# Schizosaccharomyces pombe ure1 (Urease)

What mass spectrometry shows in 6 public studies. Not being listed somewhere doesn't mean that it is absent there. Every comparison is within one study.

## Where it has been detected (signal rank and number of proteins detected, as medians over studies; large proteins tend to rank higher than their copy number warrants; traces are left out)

* cultured cells: no. 660 of 1800 (4 studies, 410 to 860)

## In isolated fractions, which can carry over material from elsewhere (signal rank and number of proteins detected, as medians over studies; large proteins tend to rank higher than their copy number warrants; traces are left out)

* cultured cells, culture medium: no. 810 of 2800 (1 study)

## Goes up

* Schizosaccharomyces pombe whole-cell lysates; phosphate-free medium for 8 h vs before starvation: 1.4x
* Schizosaccharomyces pombe whole-cell lysates; phosphate-free medium for 12 h vs before starvation: 1.5x
* Schizosaccharomyces pombe whole-cell lysates; phosphate-free medium for 24 h vs before starvation: 1.5x

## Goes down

* fission yeast p41-nmt1:slp1 cells grown in EMM; thiamine (3 h, slp1 repression) vs no thiamine (3 h): 1.9x (n=4)
* fission yeast p41-nmt1:slp1 cells grown in EMM; thiamine (4 h, slp1 repression) vs 0 h: 1.7x (n=4)
* fission yeast p41-nmt1:slp1 cells grown in EMM; thiamine (5 h, slp1 repression) vs 0 h: 2x (n=4)
* fission yeast p41-nmt1:slp1 cells grown in EMM; thiamine (6 h, slp1 repression) vs 0 h: 2x (n=4)